Title: Protein content of a basal-like human breast cancer patient-derived xenograft grown in mice (rows 1–457 of 10532)

Tumor tissue from a basal-like human breast cancer, propagated as a patient-derived xenograft in mice, was cryopulverized, and its proteins were digested on an automated liquid-handling platform and measured by data-independent acquisition mass spectrometry. The samples are aliquots of pooled material from one xenograft model, prepared to test the reproducibility of the automated workflow. A xenograft contains human tumor cells alongside mouse stroma and blood, so proteins from both species are identified. Gene symbols in upper case are human proteins, and those in lower case with an initial capital are mouse proteins.

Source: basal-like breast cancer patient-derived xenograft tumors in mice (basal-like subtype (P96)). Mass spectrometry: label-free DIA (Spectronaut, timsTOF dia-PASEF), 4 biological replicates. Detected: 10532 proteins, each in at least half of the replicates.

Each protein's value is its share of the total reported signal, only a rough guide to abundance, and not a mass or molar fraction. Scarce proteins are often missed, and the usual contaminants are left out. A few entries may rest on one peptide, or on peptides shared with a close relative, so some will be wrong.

• H2AC11/H2AC7/H2AC12/… – Histone H2A type 1  1.2%
• Alb – Albumin from Mus musculus  1.2%
• Tuba1c – Tubulin alpha-1C chain from Mus musculus  0.92%
• Hbb-b2 – Hemoglobin subunit beta-2 from Mus musculus  0.87%
• PPIA – Peptidyl-prolyl cis-trans isomerase A  0.86%
• EEF1A1 – Elongation factor 1-alpha 1  0.8%
• Hbb-b1 – Hemoglobin subunit beta-1 from Mus musculus  0.78%
• YWHAB – 14-3-3 protein beta/alpha  0.64%
• S100A11 – Protein S100-A11  0.62%
• Hba – Hemoglobin subunit alpha from Mus musculus  0.58%
• HSP90AA1 – Heat shock protein HSP 90-alpha  0.57%
• Gapdh – Glyceraldehyde-3-phosphate dehydrogenase from Mus musculus  0.52%
• MDH2 – Malate dehydrogenase, mitochondrial  0.49%
• PRDX1 – Peroxiredoxin-1  0.49%
• HSPA1A/HSPA1B – Heat shock 70 kDa protein 1A  0.48%
• KRT19 – Keratin, type I cytoskeletal 19  0.46%
• PDIA6 – Protein disulfide-isomerase A6  0.45%
• HSPA8 – Heat shock cognate 71 kDa protein  0.44%
• ANXA5 – Annexin A5  0.44%
• KRT7 – Keratin, type II cytoskeletal 7  0.44%
• KRT8 – Keratin, type II cytoskeletal 8  0.42%
• PFN1 – Profilin-1  0.41%
• PGK1 – Phosphoglycerate kinase 1  0.41%
• PRDX6 – Peroxiredoxin-6  0.4%
• Tf – Serotransferrin from Mus musculus  0.37%
• CTSD – Cathepsin D  0.37%
• PKM – Pyruvate kinase PKM  0.37%
• GAPDH – Glyceraldehyde-3-phosphate dehydrogenase  0.35%
• SELENBP1 – Methanethiol oxidase  0.35%
• HSP90AB1 – Heat shock protein HSP 90-beta  0.34%
• Aldoa – Fructose-bisphosphate aldolase A from Mus musculus  0.32%
• Tagln2 – Transgelin-2 from Mus musculus  0.32%
• HNRNPC – Heterogeneous nuclear ribonucleoproteins C1/C2  0.32%
• HSPA5 – Endoplasmic reticulum chaperone BiP  0.32%
• TPM4 – Tropomyosin alpha-4 chain  0.3%
• SERPINH1 – Serpin H1  0.3%
• TPI1 – Triosephosphate isomerase  0.3%
• HSPE1 – 10 kDa heat shock protein, mitochondrial  0.3%
• LDHA – L-lactate dehydrogenase A chain  0.29%
• CFL1 – Cofilin-1  0.29%
• CALR – Calreticulin  0.29%
• ENO1 – Alpha-enolase  0.29%
• MIF – Macrophage migration inhibitory factor  0.29%
• PTMA – Prothymosin alpha  0.29%
• ZG16B – Pancreatic adenocarcinoma up-regulated factor  0.28%
• Serpina3k – Serine protease inhibitor A3K from Mus musculus  0.28%
• PDIA3 – Protein disulfide-isomerase A3  0.27%
• ANXA2 – Annexin A2  0.26%
• ATP5F1B – ATP synthase F(1) complex subunit beta, mitochondrial  0.26%
• ALDOA – Fructose-bisphosphate aldolase A  0.26%
• YWHAZ – 14-3-3 protein zeta/delta  0.26%
• GDI2 – Rab GDP dissociation inhibitor beta  0.25%
• CRABP2 – Cellular retinoic acid-binding protein 2  0.24%
• Vim – Vimentin from Mus musculus  0.24%
• HNRNPU – Heterogeneous nuclear ribonucleoprotein U  0.24%
• HSP90B1 – Endoplasmin  0.24%
• ACTN1 – Alpha-actinin-1  0.24%
• PPIB – Peptidyl-prolyl cis-trans isomerase B  0.23%
• LDHB – L-lactate dehydrogenase B chain  0.23%
• Ddx39b – Spliceosome RNA helicase Ddx39b from Mus musculus  0.23%
• DBI – Acyl-CoA-binding protein  0.23%
• HSPA6 – Heat shock 70 kDa protein 6  0.23%
• AHNAK – Neuroblast differentiation-associated protein AHNAK  0.22%
• RPS3 – Small ribosomal subunit protein uS3  0.22%
• VIM – Vimentin  0.22%
• EEF2 – Elongation factor 2  0.22%
• RDX – Radixin  0.22%
• EEF1G – Elongation factor 1-gamma  0.21%
• PTBP1 – Polypyrimidine tract-binding protein 1  0.21%
• ACTBL2 – Beta-actin-like protein 2  0.2%
• IDH2 – Isocitrate dehydrogenase [NADP], mitochondrial  0.2%
• YWHAQ – 14-3-3 protein theta  0.2%
• Rplp0 – Large ribosomal subunit protein uL10 from Mus musculus  0.2%
• Serpina1c – Alpha-1-antitrypsin 1-3 from Mus musculus  0.2%
• TKT – Transketolase  0.19%
• S100A1 – Protein S100-A1  0.19%
• Lmna – Prelamin-A/C from Mus musculus  0.19%
• HSPD1 – 60 kDa heat shock protein, mitochondrial  0.19%
• Npm1 – Nucleophosmin from Mus musculus  0.19%
• TALDO1 – Transaldolase  0.19%
• PRDX5 – Peroxiredoxin-5, mitochondrial  0.18%
• ENO3 – Beta-enolase  0.18%
• TUFM – Elongation factor Tu, mitochondrial  0.18%
• RPLP2 – Large ribosomal subunit protein P2  0.18%
• FLNA – Filamin-A  0.18%
• PEBP1 – Phosphatidylethanolamine-binding protein 1  0.18%
• HNRNPM – Heterogeneous nuclear ribonucleoprotein M  0.17%
• NME2 – Nucleoside diphosphate kinase B  0.17%
• RPS10 – Small ribosomal subunit protein eS10  0.17%
• CRABP1 – Cellular retinoic acid-binding protein 1  0.17%
• TUBB1 – Tubulin beta-1 chain  0.17%
• MYH10 – Myosin-10  0.17%
• HNRNPH1 – Heterogeneous nuclear ribonucleoprotein H  0.17%
• Selenbp1 – Methanethiol oxidase from Mus musculus  0.17%
• NCL – Nucleolin  0.16%
• RPS2 – Small ribosomal subunit protein uS5  0.16%
• RPLP1 – Large ribosomal subunit protein P1  0.16%
• HSPA9 – Stress-70 protein, mitochondrial  0.16%
• DDX5 – Probable ATP-dependent RNA helicase DDX5  0.16%
• SLC25A4 – ADP/ATP translocase 1  0.16%
• P4HB – Protein disulfide-isomerase  0.16%
• Hnrnpm – Heterogeneous nuclear ribonucleoprotein M from Mus musculus  0.15%
• CLTC – Clathrin heavy chain 1  0.15%
• GPI – Glucose-6-phosphate isomerase  0.15%
• ATP5F1A – ATP synthase F(1) complex subunit alpha, mitochondrial  0.15%
• HADHA – Trifunctional enzyme subunit alpha, mitochondrial  0.15%
• HNRNPD – Heterogeneous nuclear ribonucleoprotein D0  0.14%
• UBA1 – Ubiquitin-like modifier-activating enzyme 1  0.14%
• PRDX2 – Peroxiredoxin-2  0.14%
• CYCS – Cytochrome c  0.14%
• MYH11 – Myosin-11  0.14%
• HSD17B10 – 3-hydroxyacyl-CoA dehydrogenase type-2  0.14%
• HNRNPDL – Heterogeneous nuclear ribonucleoprotein D-like  0.14%
• TXNDC5 – Thioredoxin domain-containing protein 5  0.14%
• MATR3 – Matrin-3  0.13%
• FH – Fumarate hydratase, mitochondrial  0.13%
• TAF15 – TATA-binding protein-associated factor 2N  0.13%
• OAT – Ornithine aminotransferase, mitochondrial  0.13%
• RAB1B – Ras-related protein Rab-1B  0.13%
• TMSB4X – Thymosin beta-4  0.13%
• DPYSL2 – Dihydropyrimidinase-related protein 2  0.13%
• CSTB – Cystatin-B  0.13%
• Ahcy – Adenosylhomocysteinase from Mus musculus  0.13%
• DHX9 – ATP-dependent RNA helicase A  0.12%
• CLIC1 – Chloride intracellular channel protein 1  0.12%
• PARP1 – Poly [ADP-ribose] polymerase 1  0.12%
• GANAB – Neutral alpha-glucosidase AB  0.12%
• PGD – 6-phosphogluconate dehydrogenase, decarboxylating  0.12%
• RPS19 – Small ribosomal subunit protein eS19  0.12%
• Fn1 – Fibronectin from Mus musculus  0.12%
• PABPC1 – Polyadenylate-binding protein 1  0.12%
• SFPQ – Splicing factor, proline- and glutamine-rich  0.12%
• XRCC6 – X-ray repair cross-complementing protein 6  0.12%
• TAGLN2 – Transgelin-2  0.12%
• Pdia3 – Protein disulfide-isomerase A3 from Mus musculus  0.12%
• ACAT1 – Acetyl-CoA acetyltransferase, mitochondrial  0.12%
• SYNCRIP – Heterogeneous nuclear ribonucleoprotein Q  0.12%
• PHB1 – Prohibitin 1  0.12%
• NAXE – NAD(P)H-hydrate epimerase  0.12%
• Apoa1 – Apolipoprotein A-I from Mus musculus  0.11%
• Pcbp2 – Poly(rC)-binding protein 2 from Mus musculus  0.11%
• Tpm3 – Tropomyosin alpha-3 chain from Mus musculus  0.11%
• DDX3X – ATP-dependent RNA helicase DDX3X  0.11%
• PHGDH – D-3-phosphoglycerate dehydrogenase  0.11%
• ILF3 – Interleukin enhancer-binding factor 3  0.11%
• PADI2 – Protein-arginine deiminase type-2  0.11%
• Ces1c – Carboxylesterase 1C from Mus musculus  0.11%
• MDH1 – Malate dehydrogenase, cytoplasmic  0.11%
• BANF1 – Barrier-to-autointegration factor  0.11%
• SUB1 – Activated RNA polymerase II transcriptional coactivator p15  0.11%
• EEF1D – Elongation factor 1-delta  0.11%
• CRYAB – Alpha-crystallin B chain  0.11%
• MYH9 – Myosin-9  0.11%
• LRPPRC – Leucine-rich PPR motif-containing protein, mitochondrial  0.11%
• STIP1 – Stress-induced-phosphoprotein 1  0.11%
• PDIA4 – Protein disulfide-isomerase A4  0.11%
• RPL9 – Large ribosomal subunit protein uL6  0.11%
• RPL4 – Large ribosomal subunit protein uL4  0.11%
• Hpx – Hemopexin from Mus musculus  0.11%
• PCNA – Proliferating cell nuclear antigen  0.11%
• NME1 – Nucleoside diphosphate kinase A  0.11%
• GARS1 – Glycine--tRNA ligase  0.11%
• LGALS1 – Galectin-1  0.11%
• CAPZA1 – F-actin-capping protein subunit alpha-1  0.11%
• DSTN – Destrin  0.11%
• CCT8 – T-complex protein 1 subunit theta  0.1%
• TXN – Thioredoxin  0.1%
• HYOU1 – Hypoxia up-regulated protein 1  0.1%
• C1QBP – Complement component 1 Q subcomponent-binding protein, mitochondrial  0.1%
• PNP – Purine nucleoside phosphorylase  0.1%
• PRKCSH – Glucosidase 2 subunit beta  0.1%
• NONO – Non-POU domain-containing octamer-binding protein  0.1%
• SET – Protein SET  0.1%
• HDGF – Hepatoma-derived growth factor  0.1%
• TUBA4B – Tubulin-like protein alpha-4B  0.1%
• NUDT5 – ADP-sugar pyrophosphatase  0.099%
• C3 – Complement C3 from Mus musculus  0.099%
• CKMT1A – Creatine kinase U-type, mitochondrial  0.099%
• RBMX – RNA-binding motif protein, X chromosome  0.097%
• Serpina3m – Serine protease inhibitor A3M from Mus musculus  0.095%
• CCT3 – T-complex protein 1 subunit gamma  0.094%
• ATP1B1 – Sodium/potassium-transporting ATPase subunit beta-1  0.091%
• Pfn1 – Profilin-1 from Mus musculus  0.091%
• VDAC1 – Non-selective voltage-gated ion channel VDAC1  0.09%
• PPA1 – Inorganic pyrophosphatase  0.09%
• EPPK1 – Epiplakin  0.09%
• EIF4H – Eukaryotic translation initiation factor 4H  0.09%
• HNRNPAB – Heterogeneous nuclear ribonucleoprotein A/B  0.089%
• MYL6B – Myosin light chain 6B  0.088%
• STMN1 – Stathmin  0.088%
• DDX17 – Probable ATP-dependent RNA helicase DDX17  0.088%
• ABRACL – Costars family protein ABRACL  0.087%
• ACTN4 – Alpha-actinin-4  0.087%
• Mdh1 – Malate dehydrogenase, cytoplasmic from Mus musculus  0.086%
• CALU – Calumenin  0.086%
• Thbs1 – Thrombospondin-1 from Mus musculus  0.086%
• PUF60 – Poly(U)-binding-splicing factor PUF60  0.085%
• ERP29 – Endoplasmic reticulum resident protein 29  0.084%
• RPN1 – Dolichyl-diphosphooligosaccharide--protein glycosyltransferase subunit 1  0.084%
• APEX1 – DNA repair nuclease/redox regulator APEX1  0.084%
• TPM1 – Tropomyosin alpha-1 chain  0.084%
• LMNA – Prelamin-A/C  0.084%
• RPL7 – Large ribosomal subunit protein uL30  0.083%
• GLO1 – Lactoylglutathione lyase  0.083%
• TCP1 – T-complex protein 1 subunit alpha  0.083%
• APRT – Adenine phosphoribosyltransferase  0.083%
• SEPTIN2 – Septin-2  0.082%
• RPS3A – Small ribosomal subunit protein eS1  0.082%
• CS – Citrate synthase, mitochondrial  0.082%
• TRAP1 – Heat shock protein 75 kDa, mitochondrial  0.082%
• CSE1L – Exportin-2  0.082%
• Gc – Vitamin D-binding protein from Mus musculus  0.081%
• IPO9 – Importin-9  0.081%
• SEPTIN11 – Septin-11  0.08%
• YBX1 – Y-box-binding protein 1  0.08%
• XRCC5 – X-ray repair cross-complementing protein 5  0.08%
• HNRNPR – Heterogeneous nuclear ribonucleoprotein R  0.08%
• LAMP1 – Lysosome-associated membrane glycoprotein 1  0.079%
• HADH – Hydroxyacyl-coenzyme A dehydrogenase, mitochondrial  0.079%
• DLD – Dihydrolipoyl dehydrogenase, mitochondrial  0.079%
• CAPS – Calcyphosin  0.079%
• OLA1 – Obg-like ATPase 1  0.079%
• EPRS1 – Bifunctional glutamate/proline--tRNA ligase  0.078%
• HADHB – Trifunctional enzyme subunit beta, mitochondrial  0.078%
• RPLP0 – Large ribosomal subunit protein uL10  0.078%
• LMNB1 – Lamin-B1  0.077%
• Myl1 – Myosin light chain 1/3, skeletal muscle isoform from Mus musculus  0.077%
• KRT18 – Keratin, type I cytoskeletal 18  0.077%
• KPNB1 – Importin subunit beta-1  0.077%
• FASN – Fatty acid synthase  0.077%
• RRBP1 – Ribosome-binding protein 1  0.077%
• GSN – Gelsolin  0.076%
• ATP5PO – ATP synthase peripheral stalk subunit OSCP, mitochondrial  0.076%
• S100A6 – Protein S100-A6  0.075%
• SND1 – Staphylococcal nuclease domain-containing protein 1  0.075%
• ST13 – Hsc70-interacting protein  0.075%
• Hadhb – Trifunctional enzyme subunit beta, mitochondrial from Mus musculus  0.075%
• Col12a1 – Collagen alpha-1(XII) chain from Mus musculus  0.074%
• Myh4 – Myosin-4 from Mus musculus  0.074%
• S100A13 – Protein S100-A13  0.073%
• PRDX4 – Peroxiredoxin-4  0.073%
• Fgg – Fibrinogen gamma chain from Mus musculus  0.073%
• PSMA1 – Proteasome subunit alpha type-1  0.073%
• PSMC3 – 26S proteasome regulatory subunit 6A  0.072%
• Ca3 – Carbonic anhydrase 3 from Mus musculus  0.072%
• TUBB6 – Tubulin beta-6 chain  0.072%
• COX5B – Cytochrome c oxidase subunit 5B, mitochondrial  0.072%
• Cct2 – T-complex protein 1 subunit beta from Mus musculus  0.072%
• HPRT1 – Hypoxanthine-guanine phosphoribosyltransferase  0.072%
• CAP1 – Adenylyl cyclase-associated protein 1  0.071%
• RPL18 – Large ribosomal subunit protein eL18  0.071%
• Fga – Fibrinogen alpha chain from Mus musculus  0.071%
• RPL28 – Large ribosomal subunit protein eL28  0.071%
• PDCD4 – Programmed cell death protein 4  0.071%
• Arhgdia – Rho GDP-dissociation inhibitor 1 from Mus musculus  0.071%
• PLEC – Plectin  0.071%
• GTF2I – General transcription factor II-I  0.07%
• TRIM28 – Transcription intermediary factor 1-beta  0.07%
• H2ac21 – Histone H2A type 2-B from Mus musculus  0.07%
• PSMA2 – Proteasome subunit alpha type-2  0.069%
• ANXA6 – Annexin A6  0.068%
• RPS12 – Small ribosomal subunit protein eS12  0.068%
• PAICS – Bifunctional phosphoribosylaminoimidazole carboxylase/phosphoribosylaminoimidazole succinocarboxamide synthetase  0.067%
• CAND1 – Cullin-associated NEDD8-dissociated protein 1  0.067%
• RPL6 – Large ribosomal subunit protein eL6  0.067%
• PPP2R1A – Serine/threonine-protein phosphatase 2A 65 kDa regulatory subunit A alpha isoform  0.066%
• DARS1 – Aspartate--tRNA ligase, cytoplasmic  0.066%
• CCT6B – T-complex protein 1 subunit zeta-2  0.066%
• ANXA3 – Annexin A3  0.066%
• Ldha – L-lactate dehydrogenase A chain from Mus musculus  0.066%
• SSB – Lupus La protein  0.065%
• PSMD11 – 26S proteasome non-ATPase regulatory subunit 11  0.065%
• ALDH9A1 – 4-trimethylaminobutyraldehyde dehydrogenase  0.064%
• CCT5 – T-complex protein 1 subunit epsilon  0.064%
• NPM3 – Nucleoplasmin-3  0.064%
• PSMA7 – Proteasome subunit alpha type-7  0.064%
• PSMB2 – Proteasome subunit beta type-2  0.064%
• LRRC59 – Leucine-rich repeat-containing protein 59  0.064%
• ATP1A1 – Sodium/potassium-transporting ATPase subunit alpha-1  0.064%
• PSME1 – Proteasome activator complex subunit 1  0.063%
• Tnc – Tenascin from Mus musculus  0.063%
• DYNC1H1 – Cytoplasmic dynein 1 heavy chain 1  0.063%
• VARS1 – Valine--tRNA ligase  0.063%
• SEPTIN7 – Septin-7  0.063%
• HNRNPF – Heterogeneous nuclear ribonucleoprotein F  0.063%
• Eno1 – Alpha-enolase from Mus musculus  0.063%
• NAP1L1 – Nucleosome assembly protein 1-like 1  0.063%
• KHSRP – Far upstream element-binding protein 2  0.062%
• ARHGAP1 – Rho GTPase-activating protein 1  0.062%
• CCT6A – T-complex protein 1 subunit zeta  0.062%
• PSMA6 – Proteasome subunit alpha type-6  0.062%
• Anxa1 – Annexin A1 from Mus musculus  0.062%
• Pygm – Glycogen phosphorylase, muscle form from Mus musculus  0.062%
• Fgb – Fibrinogen beta chain from Mus musculus  0.062%
• RPN2 – Dolichyl-diphosphooligosaccharide--protein glycosyltransferase subunit 2  0.062%
• ARF4 – ADP-ribosylation factor 4  0.061%
• CCT7 – T-complex protein 1 subunit eta  0.061%
• MTHFD1 – C-1-tetrahydrofolate synthase, cytoplasmic  0.061%
• FUBP1 – Far upstream element-binding protein 1  0.061%
• FLNB – Filamin-B  0.061%
• NDRG2 – Protein NDRG2  0.061%
• ANP32A – Acidic leucine-rich nuclear phosphoprotein 32 family member A  0.06%
• Ckm – Creatine kinase M-type from Mus musculus  0.06%
• RAD23B – UV excision repair protein RAD23 homolog B  0.06%
• SSBP1 – Single-stranded DNA-binding protein, mitochondrial  0.06%
• RPL5 – Large ribosomal subunit protein uL18  0.059%
• RPL3 – Large ribosomal subunit protein uL3  0.059%
• TPD52L2 – Tumor protein D54  0.059%
• TAGLN – Transgelin  0.059%
• SOD1 – Superoxide dismutase [Cu-Zn]  0.059%
• Adh5 – Alcohol dehydrogenase class-3 from Mus musculus  0.059%
• PABPN1 – Polyadenylate-binding protein 2  0.059%
• KHDRBS1 – KH domain-containing, RNA-binding, signal transduction-associated protein 1  0.059%
• IQGAP1 – Ras GTPase-activating-like protein IQGAP1  0.059%
• COPG2 – Coatomer subunit gamma-2  0.058%
• RPL13A – Large ribosomal subunit protein uL13  0.058%
• GFUS – GDP-L-fucose synthase  0.058%
• VAT1 – Synaptic vesicle membrane protein VAT-1 homolog  0.058%
• CALD1 – Caldesmon  0.058%
• COPB1 – Coatomer subunit beta  0.058%
• Naca – Nascent polypeptide-associated complex subunit alpha, muscle-specific form from Mus musculus  0.057%
• HEATR6 – HEAT repeat-containing protein 6  0.057%
• ANP32E – Acidic leucine-rich nuclear phosphoprotein 32 family member E  0.057%
• PSMB1 – Proteasome subunit beta type-1  0.056%
• MT-CO2 – Cytochrome c oxidase subunit 2  0.056%
• SCP2 – Sterol carrier protein 2  0.056%
• Bgn – Biglycan from Mus musculus  0.056%
• Cpne3 – Copine-3 from Mus musculus  0.056%
• NAP1L4 – Nucleosome assembly protein 1-like 4  0.055%
• DHRS7 – Dehydrogenase/reductase SDR family member 7  0.055%
• HNRNPUL2 – Heterogeneous nuclear ribonucleoprotein U-like protein 2  0.055%
• PRDX3 – Thioredoxin-dependent peroxide reductase, mitochondrial  0.055%
• HNRNPA0 – Heterogeneous nuclear ribonucleoprotein A0  0.055%
• Pzp – Pregnancy zone protein from Mus musculus  0.054%
• CCT4 – T-complex protein 1 subunit delta  0.054%
• Msn – Moesin from Mus musculus  0.054%
• EIF2S1 – Eukaryotic translation initiation factor 2 subunit 1  0.054%
• CAD – Multifunctional protein CAD  0.054%
• Ahsg – Alpha-2-HS-glycoprotein from Mus musculus  0.054%
• PA2G4 – Proliferation-associated protein 2G4  0.054%
• PCMT1 – Protein-L-isoaspartate(D-aspartate) O-methyltransferase  0.054%
• HNRNPL – Heterogeneous nuclear ribonucleoprotein L  0.053%
• HMGB3 – High mobility group protein B3  0.053%
• PPA2 – Inorganic pyrophosphatase 2, mitochondrial  0.053%
• CACYBP – Calcyclin-binding protein  0.053%
• PSMB3 – Proteasome subunit beta type-3  0.053%
• GGH – Gamma-glutamyl hydrolase  0.053%
• GART – Trifunctional purine biosynthetic protein adenosine-3  0.053%
• Tmpo – Lamina-associated polypeptide 2, isoforms beta/delta/epsilon/gamma from Mus musculus  0.052%
• PRKDC – DNA-dependent protein kinase catalytic subunit  0.052%
• ALDOC – Fructose-bisphosphate aldolase C  0.052%
• CANX – Calnexin  0.052%
• MTAP – S-methyl-5'-thioadenosine phosphorylase  0.052%
• SRI – Sorcin  0.052%
• AZGP1 – Zinc-alpha-2-glycoprotein  0.052%
• DDOST – Dolichyl-diphosphooligosaccharide--protein glycosyltransferase 48 kDa subunit  0.052%
• SAR1A – Small COPII coat GTPase SAR1A  0.052%
• HSPA4 – Heat shock 70 kDa protein 4  0.052%
• AHCY – Adenosylhomocysteinase  0.052%
• PSMB5 – Proteasome subunit beta type-5  0.052%
• COPA – Coatomer subunit alpha  0.051%
• Slc25a3 – Solute carrier family 25 member 3 from Mus musculus  0.051%
• HIBADH – 3-hydroxyisobutyrate dehydrogenase, mitochondrial  0.051%
• CCT2 – T-complex protein 1 subunit beta  0.051%
• USP14 – Ubiquitin carboxyl-terminal hydrolase 14  0.05%
• Ttr – Transthyretin from Mus musculus  0.05%
• H1-4 – Histone H1.4  0.05%
• DDX1 – ATP-dependent RNA helicase DDX1  0.05%
• CTTN – Src substrate cortactin  0.05%
• Mdh2 – Malate dehydrogenase, mitochondrial from Mus musculus  0.05%
• ATP5MG – ATP synthase F(0) complex subunit g, mitochondrial  0.05%
• HSD17B12 – Very-long-chain 3-oxoacyl-CoA reductase  0.049%
• DSP – Desmoplakin  0.049%
• HSPB1 – Heat shock protein beta-1  0.049%
• ECHS1 – Enoyl-CoA hydratase, mitochondrial  0.049%
• EIF4G1 – Eukaryotic translation initiation factor 4 gamma 1  0.049%
• ACLY – ATP-citrate synthase  0.049%
• SUMF2 – Inactive C-alpha-formylglycine-generating enzyme 2  0.049%
• DDAH2 – Putative hydrolase DDAH2  0.049%
• HMGB2 – High mobility group protein B2  0.049%
• ALDH7A1 – Alpha-aminoadipic semialdehyde dehydrogenase  0.049%
• ELAVL1 – ELAV-like protein 1  0.049%
• TXNL1 – Thioredoxin-like protein 1  0.049%
• RPLP0P6 – Putative ribosomal protein uL10-like  0.048%
• EIF2S3 – Eukaryotic translation initiation factor 2 subunit 3  0.048%
• TMED10 – Transmembrane emp24 domain-containing protein 10  0.048%
• CMPK1 – UMP-CMP kinase  0.048%
• SEPHS1 – Selenide, water dikinase 1  0.048%
• RSU1 – Ras suppressor protein 1  0.048%
• PSME2 – Proteasome activator complex subunit 2  0.048%
• SHMT2 – Serine hydroxymethyltransferase, mitochondrial  0.048%
• DEK – Protein DEK  0.048%
• TOMM22 – Mitochondrial import receptor subunit TOM22 homolog  0.048%
• PPP1CA – Serine/threonine-protein phosphatase PP1-alpha catalytic subunit  0.048%
• LGALS3 – Galectin-3  0.048%
• Eif4a3 – Eukaryotic initiation factor 4A-III from Mus musculus  0.047%
• CAPNS1 – Calpain small subunit 1  0.047%
• CIRBP – Cold-inducible RNA-binding protein  0.047%
• Postn – Periostin from Mus musculus  0.047%
• IPO5 – Importin-5  0.047%
• ARCN1 – Coatomer subunit delta  0.047%
• MACROH2A1 – Core histone macro-H2A.1  0.047%
• GFPT1 – Glutamine--fructose-6-phosphate aminotransferase [isomerizing] 1  0.047%
• CUTA – Protein CutA  0.047%
• RTCB – RNA-splicing ligase RtcB homolog  0.047%
• Clu – Clusterin from Mus musculus  0.046%
• UQCRC2 – Cytochrome b-c1 complex subunit 2, mitochondrial  0.046%
• UGP2 – UTP--glucose-1-phosphate uridylyltransferase  0.046%
• Ddx6 – Probable ATP-dependent RNA helicase DDX6 from Mus musculus  0.046%
• CPNE1 – Copine-1  0.046%
• COX4I1 – Cytochrome c oxidase subunit 4 isoform 1, mitochondrial  0.046%
• Srsf4 – Serine/arginine-rich splicing factor 4 from Mus musculus  0.046%
• ESYT1 – Extended synaptotagmin-1  0.046%
• NDUFA13 – NADH dehydrogenase [ubiquinone] 1 alpha subcomplex subunit 13  0.046%
• Tagln – Transgelin from Mus musculus  0.046%
• CKAP4 – Cytoskeleton-associated protein 4  0.046%
• PSMD2 – 26S proteasome non-ATPase regulatory subunit 2  0.045%
• RPL13 – Large ribosomal subunit protein eL13  0.045%
• PSMB4 – Proteasome subunit beta type-4  0.045%
• TPR – Nucleoprotein TPR  0.045%
• XPO1 – Exportin-1  0.045%
• PSMA4 – Proteasome subunit alpha type-4  0.045%
• CAT – Catalase  0.045%
• SF1 – Splicing factor 1  0.045%
• G3BP2 – Ras GTPase-activating protein-binding protein 2  0.045%
• SSR4 – Translocon-associated protein subunit delta  0.045%
• Ass1 – Argininosuccinate synthase from Mus musculus  0.045%
• ATP2A2 – Sarcoplasmic/endoplasmic reticulum calcium ATPase 2  0.044%
• TPD52 – Tumor protein D52  0.044%
• RPL18A – Large ribosomal subunit protein eL20  0.044%
• FLNC – Filamin-C  0.044%
• ARPC2 – Actin-related protein 2/3 complex subunit 2  0.044%
• PRPF19 – Pre-mRNA-processing factor 19  0.044%
• RTRAF – RNA transcription, translation and transport factor protein  0.043%
• ETFA – Electron transfer flavoprotein subunit alpha, mitochondrial  0.043%
• ECH1 – Delta(3,5)-Delta(2,4)-dienoyl-CoA isomerase, mitochondrial  0.043%
• ACP1 – Low molecular weight phosphotyrosine protein phosphatase  0.043%
• Mug1 – Murinoglobulin-1 from Mus musculus  0.043%
• Prelp – Prolargin from Mus musculus  0.043%
• Pafah1b1 – Platelet-activating factor acetylhydrolase IB subunit beta from Mus musculus  0.043%
• SSRP1 – FACT complex subunit SSRP1  0.043%
• KARS1 – Lysine--tRNA ligase  0.043%
• ATP6V1B2 – V-type proton ATPase subunit B, brain isoform  0.043%
• RARS1 – Arginine--tRNA ligase, cytoplasmic  0.043%
• S100A16 – Protein S100-A16  0.043%
• MGST3 – Glutathione S-transferase 3, mitochondrial  0.043%
• LASP1 – LIM and SH3 domain protein 1  0.042%
• G3bp1 – Ras GTPase-activating protein-binding protein 1 from Mus musculus  0.042%
• RPS5 – Small ribosomal subunit protein uS7  0.042%
• Serpina1b – Alpha-1-antitrypsin 1-2 from Mus musculus  0.042%
• LRBA – Lipopolysaccharide-responsive and beige-like anchor protein  0.042%
• EIF6 – Eukaryotic translation initiation factor 6  0.042%
• SERBP1 – SERPINE1 mRNA-binding protein 1  0.042%
• ARHGDIA – Rho GDP-dissociation inhibitor 1  0.042%
• EIF3B – Eukaryotic translation initiation factor 3 subunit B  0.042%
• NDUFS1 – NADH-ubiquinone oxidoreductase 75 kDa subunit, mitochondrial  0.042%
• Gpd2 – Glycerol-3-phosphate dehydrogenase, mitochondrial from Mus musculus  0.042%

Human epithelial keratins KRT19, KRT7 and KRT8 rank high, consistent with carcinoma cells, together with abundant glycolytic enzymes, chaperones and peroxiredoxins. Mouse albumin, hemoglobin chains, serotransferrin and Serpina3k also rank near the top; these come from host blood and interstitial fluid in the tumor, not from the cancer cells.